FKBP11 – Peptidylprolyl isomerase in Cavia porcellus

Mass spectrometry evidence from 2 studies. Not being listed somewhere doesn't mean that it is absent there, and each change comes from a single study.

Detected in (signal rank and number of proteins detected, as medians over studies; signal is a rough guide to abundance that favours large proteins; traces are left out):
  sclera	no. 1800 of 6100 (1 study)
  choroid	no. 3300 of 6700 (1 study)

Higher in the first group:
  left ventricle free wall of guinea pig hearts; aortic constriction plus isoproterenol heart failure vs sham control: 1.9× (n=4)